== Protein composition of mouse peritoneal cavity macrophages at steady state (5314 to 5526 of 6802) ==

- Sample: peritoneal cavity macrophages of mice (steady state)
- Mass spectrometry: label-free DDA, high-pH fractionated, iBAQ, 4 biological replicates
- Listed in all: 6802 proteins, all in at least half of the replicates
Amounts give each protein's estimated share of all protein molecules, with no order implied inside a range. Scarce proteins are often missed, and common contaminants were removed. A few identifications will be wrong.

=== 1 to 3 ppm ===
- 4933434E20Rik Protein C1orf43 homolog
- Abhd17a Alpha/beta hydrolase domain-containing protein 17A
- Adcy7 Adenylate cyclase type 7
- Ago3 Protein argonaute-3
- Akt3 RAC-gamma serine/threonine-protein kinase
- Apba1 Amyloid-beta A4 precursor protein-binding family A member 1
- Arhgap26 Rho GTPase-activating protein 26
- Arhgap29 Rho GTPase-activating protein 29
- Arid4a AT-rich interactive domain-containing protein 4A
- Armcx3 Armadillo repeat-containing X-linked protein 3
- Arsk Arylsulfatase K
- Ascc2 Activating signal cointegrator 1 complex subunit 2
- Ascc3 Activating signal cointegrator 1 complex subunit 3
- Ass1 Argininosuccinate synthase
- Atg2b Autophagy-related protein 2 homolog B
- Atg4c Cysteine protease ATG4C
- Azgp1 Zinc-alpha-2-glycoprotein
- Bdh1 D-beta-hydroxybutyrate dehydrogenase, mitochondrial
- Bhlhe40 Class E basic helix-loop-helix protein 40
- Bod1l Biorientation of chromosomes in cell division protein 1-like 1
- Brd8 Bromodomain-containing protein 8
- Caap1 Caspase activity and apoptosis inhibitor 1
- Casp4 Caspase-4
- Cbx8 Chromobox protein homolog 8
- Ccdc88a Girdin
- Cd1d1/Cd1d2 Antigen-presenting glycoprotein CD1d1
- Cd300ld CMRF35-like molecule 5
- Cdc42bpg Serine/threonine-protein kinase MRCK gamma
- Cgas Cyclic GMP-AMP synthase
- Chd2 Chromodomain-helicase-DNA-binding protein 2
- Chd8 Chromodomain-helicase-DNA-binding protein 8
- Coa5 Cytochrome c oxidase assembly factor 5
- Coq4 Ubiquinone biosynthesis protein COQ4 homolog, mitochondrial
- Ctc1 CST complex subunit CTC1
- Cwc25 Pre-mRNA-splicing factor CWC25 homolog
- Cyld Ubiquitin carboxyl-terminal hydrolase CYLD
- Cyp4f16 Cytochrome P450 CYP4F16
- Dag1 Dystroglycan 1
- Dapk3 Death-associated protein kinase 3
- Dcaf1 DDB1- and CUL4-associated factor 1
- Dcaf5 DDB1- and CUL4-associated factor 5
- Ddx20 Probable ATP-dependent RNA helicase DDX20
- Ddx28 Probable ATP-dependent RNA helicase DDX28
- Ddx49 Probable ATP-dependent RNA helicase DDX49
- Ddx52 Probable ATP-dependent RNA helicase DDX52
- Ddx55 ATP-dependent RNA helicase DDX55
- Dgka Diacylglycerol kinase alpha
- Dhx8 ATP-dependent RNA helicase DHX8
- Dip2c Dip2c protein
- Dnaaf5 Dynein axonemal assembly factor 5
- Dnaja4 DnaJ homolog subfamily A member 4
- Dnajb5 DnaJ homolog subfamily B member 5
- Dph1 2-(3-amino-3-carboxypropyl)histidine synthase subunit 1
- Dpy30 Protein dpy-30 homolog
- Dpysl4 Dihydropyrimidinase-related protein 4
- Dusp28 Dual specificity phosphatase 28
- Egln1 Egl nine homolog 1
- Ep400 E1A-binding protein p400
- Epsti1 Epithelial-stromal interaction protein 1
- Ercc4 DNA repair endonuclease XPF
- Fgd6 FYVE, RhoGEF and PH domain-containing protein 6
- Fmnl2 Formin-like protein 2
- Foxp1 Forkhead box protein P1
- Fpr2 Formyl peptide receptor 2
- Gab2 Growth factor receptor bound protein 2-associated protein 2
- Gcat 2-amino-3-ketobutyrate coenzyme A ligase, mitochondrial
- Gdpd1 Lysophospholipase D GDPD1
- Gemin2 Gem-associated protein 2
- Gins4 DNA replication complex GINS protein SLD5
- Gpn1 GPN-loop GTPase 1
- Gramd2b GRAM domain containing 2B
- Gtf2e2 General transcription factor IIE subunit 2
- Gtf3c2 General transcription factor 3C polypeptide 2
- Hira Protein HIRA
- Htra1 Serine protease HTRA1
- Ifi205a Interferon-activable protein 205-A
- Ifnar2 Interferon alpha/beta receptor 2
- Il10rb Interleukin-10 receptor subunit beta
- Il6ra Interleukin-6 receptor subunit alpha
- Ing3 Inhibitor of growth protein 3
- Ints1 Integrator complex subunit 1
- Ints5 Integrator complex subunit 5
- Ints9 Integrator complex subunit 9
- Ipo13 Importin-13
- Kansl3 KAT8 regulatory NSL complex subunit 3
- Kdm2a Lysine-specific demethylase 2A
- Khnyn Protein KHNYN
- Ksr1 Kinase suppressor of Ras 1
- Leng1 Leukocyte receptor cluster member 1 homolog
- Limk2 LIM domain kinase 2
- Lrrk2 Leucine-rich repeat serine/threonine-protein kinase 2
- Lsm1 U6 snRNA-associated Sm-like protein LSm1
- Lsm14b Protein LSM14 homolog B
- Ltn1 E3 ubiquitin-protein ligase listerin
- Ltv1 Protein LTV1 homolog
- Malt1 Mucosa-associated lymphoid tissue lymphoma translocation protein 1 homolog
- Man2a2 Alpha-mannosidase 2x
- Mapda N6-Methyl-AMP deaminase
- Mapk7 Mitogen-activated protein kinase 7
- Maz Myc-associated zinc finger protein
- Mnt Max-binding protein MNT
- Mrpl3 Large ribosomal subunit protein uL3m
- Mrps11 Small ribosomal subunit protein uS11m
- Msto1 Protein misato homolog 1
- mt-Nd2 NADH-ubiquinone oxidoreductase chain 2
- Mtmr2 Phosphatidylinositol-3,5-bisphosphate 3-phosphatase MTMR2
- Mug1 Murinoglobulin-1
- Mvd Diphosphomevalonate decarboxylase
- Naa16 N-alpha-acetyltransferase 16, NatA auxiliary subunit
- Naa35 N-alpha-acetyltransferase 35, NatC auxiliary subunit
- Nfrkb Nuclear factor related to kappa-B-binding protein
- Nkap/Nkapl NF-kappa-B-activating protein
- Nol6 Nucleolar protein 6
- Ogfod1 Prolyl 3-hydroxylase OGFOD1
- Osbpl7 Oxysterol-binding protein
- P01843 Ig lambda-1 chain C region
- Pacs2 Phosphofurin acidic cluster sorting protein 2
- Pagr1a PAXIP1-associated glutamate-rich protein 1A
- Pde4dip Myomegalin
- Phactr4 Phosphatase and actin regulator 4
- Phf6 PHD finger protein 6
- Phf8 Histone lysine demethylase PHF8
- Phka2 Phosphorylase b kinase regulatory subunit alpha, liver isoform
- Phkb Phosphorylase b kinase regulatory subunit beta
- Pigb GPI alpha-1,2-mannosyltransferase 3
- Pikfyve 1-phosphatidylinositol 3-phosphate 5-kinase
- Plau Urokinase-type plasminogen activator
- Plekha1 Pleckstrin homology domain-containing family A member 1
- Plekhg3 Pleckstrin homology domain-containing family G member 3
- Plg Plasminogen
- Polr1e DNA-directed RNA polymerase I subunit RPA49
- Polr1f DNA-directed RNA polymerase I subunit RPA43
- Ppp1r10 Serine/threonine-protein phosphatase 1 regulatory subunit 10
- Prmt6 Protein arginine N-methyltransferase 6
- Prmt9 Protein arginine N-methyltransferase 9
- Pstpip1 Proline-serine-threonine phosphatase-interacting protein 1
- Pwp2 Periodic tryptophan protein 2 homolog
- Q8C3W1 Uncharacterized protein C1orf198 homolog
- Q9D7E4 UPF0449 protein C19orf25 homolog
- Qrsl1 Glutamyl-tRNA(Gln) amidotransferase subunit A, mitochondrial
- R3hcc1l Coiled-coil domain-containing protein R3HCC1L
- Rad9a Cell cycle checkpoint control protein RAD9A
- Rbm43 RNA-binding protein 43
- Relch RAB11-binding protein RELCH
- Rfx5 DNA-binding protein Rfx5
- Riok1 Serine/threonine-protein kinase RIO1
- Rnf115 E3 ubiquitin-protein ligase RNF115
- Rnf130 E3 ubiquitin-protein ligase RNF130
- Rnf135 E3 ubiquitin-protein ligase RNF135
- Rnf220 E3 ubiquitin-protein ligase Rnf220
- rp9 Retinitis pigmentosa 9 protein homolog
- Rpp40 Ribonuclease P protein subunit p40
- Rpusd4 Pseudouridylate synthase RPUSD4, mitochondrial
- Rreb1 Ras-responsive element-binding protein 1
- Samd1 Sterile alpha motif domain-containing protein 1
- Sdad1 Protein SDA1 homolog
- Selenon Selenoprotein N
- Setd2 Histone-lysine N-methyltransferase SETD2
- Shmt1 Serine hydroxymethyltransferase, cytosolic
- Shpk Sedoheptulokinase
- Sirt1 NAD-dependent protein deacetylase sirtuin-1
- Sirt5 NAD-dependent protein deacylase sirtuin-5, mitochondrial
- Slc25a16 Solute carrier family 25 member 16
- Slc27a1 Long-chain fatty acid transport protein 1
- Slc29a1 Equilibrative nucleoside transporter 1
- Slc2a1 Solute carrier family 2, facilitated glucose transporter member 1
- Slc30a1 Proton-coupled zinc antiporter SLC30A1
- Slc30a6 Zinc transporter 6
- Slc30a9 Proton-coupled zinc antiporter SLC30A9, mitochondrial
- Slc39a6 Zinc transporter ZIP6
- Smad1 Mothers against decapentaplegic homolog 1
- Smcr8 Guanine nucleotide exchange protein SMCR8
- Spice1 Spindle and centriole-associated protein 1
- Spn Leukosialin
- Stard7 StAR-related lipid transfer protein 7, mitochondrial
- Ston2 Stonin-2
- Tasor Protein TASOR
- Tbc1d23 TBC1 domain family member 23
- Tbc1d8b TBC1 domain family member 8B
- Tefm Transcription elongation factor, mitochondrial
- Tent4b Terminal nucleotidyltransferase 4B
- Tfrc Transferrin receptor protein 1
- Tlr8 Toll-like receptor 8
- Tmco6 Transmembrane and coiled-coil domain-containing protein 6
- Tnfrsf14 Tumor necrosis factor receptor superfamily member 14
- Tnfrsf1a Tumor necrosis factor receptor superfamily member 1A
- Tnpo2 Transportin-2
- Tns1 Tensin-1
- Trem2 Triggering receptor expressed on myeloid cells 2
- Trip13 Pachytene checkpoint protein 2 homolog
- Trps1 Zinc finger transcription factor Trps1
- Ttc27 Tetratricopeptide repeat protein 27
- Ttyh3 Protein tweety homolog 3
- Tyk2 Non-receptor tyrosine-protein kinase TYK2
- Ubap1 Ubiquitin-associated protein 1
- Uri1 Unconventional prefoldin RPB5 interactor
- Utp25 U3 small nucleolar RNA-associated protein 25 homolog
- Virma Protein virilizer homolog
- Wbp4 WW domain-binding protein 4
- Wdr24 GATOR2 complex protein WDR24
- Yju2 Splicing factor YJU2
- Yrdc Threonylcarbamoyl-AMP synthase
- Ythdc2 3'-5' RNA helicase YTHDC2
- Zbtb20 Zinc finger and BTB domain-containing protein 20
- Zbtb33 Transcriptional regulator Kaiso
- Zfp91 E3 ubiquitin-protein ligase ZFP91
- Zfp971 Zinc finger protein 971
- Zfyve19 Abscission/NoCut checkpoint regulator
- Zhx2 Zinc fingers and homeoboxes protein 2
- Zmym2 Zinc finger MYM-type protein 2
- Zmynd8 Zinc finger, MYND-type containing 8
- Znf592 Zinc finger protein 592
- Zyg11b Protein zyg-11 homolog B